## Slc17a3 (Solute carrier family 17 (sodium phosphate), member 3) in Mus musculus

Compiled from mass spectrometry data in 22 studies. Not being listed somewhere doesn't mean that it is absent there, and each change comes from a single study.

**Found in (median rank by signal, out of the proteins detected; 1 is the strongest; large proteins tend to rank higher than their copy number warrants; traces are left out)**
* kidney tubules  no. 1100 of 6100 (2 studies, 960 to 1200)
* kidney  no. 1100 of 4300 (11 studies, middle half 860 to 2200)
* kidney glomerulus  no. 4500 of 8800 (1 study)
* liver  no. 4200 of 6600 (9 studies, middle half 3600 to 4300)

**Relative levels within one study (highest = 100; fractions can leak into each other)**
* kidney 100, liver 19, brain 7

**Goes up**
* 4 weeks vs 1 week of age [kidney of C57BL/6J mice]: 8-fold (n=10)
* 4 weeks vs 1 week of age [liver of C57BL/6J mice]: 3.9-fold (n=10)

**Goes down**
* AEP knockout vs wild type [kidney lysosomal fractions of mice]: 2.1-fold (n=3)
* CDAHFD vs regular chow [liver of mice]: 1.9-fold (n=6)
* hepatocyte Tsc1 knockout vs wild type [livers of adult female mice after 24 h fasting]: 1.6-fold (n=4)
* hepatocyte Tsc1 knockout with RagA GTP vs wild type [livers of adult female mice after 24 h fasting]: 2.6-fold (n=4)

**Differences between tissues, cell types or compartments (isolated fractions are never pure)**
* kidney vs brain [Mus musculus]: 15-fold higher (n=2)